Arabidopsis thaliana 4CL2, 4-coumarate--CoA ligase 2

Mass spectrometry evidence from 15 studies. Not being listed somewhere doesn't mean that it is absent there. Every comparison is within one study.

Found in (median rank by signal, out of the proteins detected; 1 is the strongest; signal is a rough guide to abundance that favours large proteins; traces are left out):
• root [#1700 of 6600 (5 studies, 800 to 3000)]
• seedling [#2800 of 5800 (7 studies, 1800 to 4300)]
• seed [#4100 of 7800 (1 study)]

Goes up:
• 72 h white light vs 0 h (etiolated) [whole seedlings of Arabidopsis thaliana Col-0 grown 3 days in the dark]: 1.5-fold (n=3)
• 150 mM NaCl for 2 days vs untreated, in Col-0 [seedlings of Arabidopsis thaliana Col-0]: 2.2-fold (n=3)
• nitrogen starvation vs control with nitrogen [Arabidopsis thaliana Col-0 plants]: 5.7-fold (n=4)
• nitrogen starvation vs control with nitrogen, in atg5 knockout [Arabidopsis thaliana plants]: 3-fold (n=4)
• nitrogen starvation vs control with nitrogen, in atg7 knockout [Arabidopsis thaliana plants]: 2.5-fold (n=4)
• nitrogen starvation vs control with nitrogen, in atg8 nine-gene mutant [Arabidopsis thaliana plants]: 7.4-fold (n=4)

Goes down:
• 10 mM KNO3 vs 1 mM KNO3, in Col-0 wild type [roots of 11-day-old Arabidopsis thaliana seedlings]: 1.9-fold (n=4)
• 10 mM KNO3 vs 1 mM KNO3, in nlp7 mutant [roots of 11-day-old Arabidopsis thaliana seedlings]: 1.9-fold (n=4)
• 10 mM KNO3 vs 1 mM KNO3, in anac mutant [roots of 11-day-old Arabidopsis thaliana seedlings]: 2-fold (n=3)
• imbibed (48 h) vs freshly harvested seeds, polysomal fraction [seeds of Arabidopsis thaliana accession Col-0]: quantified only in Col FH poly (n=3)
• carbon starvation vs control with carbon [Arabidopsis thaliana Col-0 plants]: 4.5-fold (n=4)
• carbon starvation vs control with carbon, in atg5 knockout [Arabidopsis thaliana plants]: 4.4-fold (n=4)
• carbon starvation vs control with carbon, in atg7 knockout [Arabidopsis thaliana plants]: 2.9-fold (n=4)
• carbon starvation vs control with carbon, in atg8 nine-gene mutant [Arabidopsis thaliana plants]: 5.1-fold (n=4)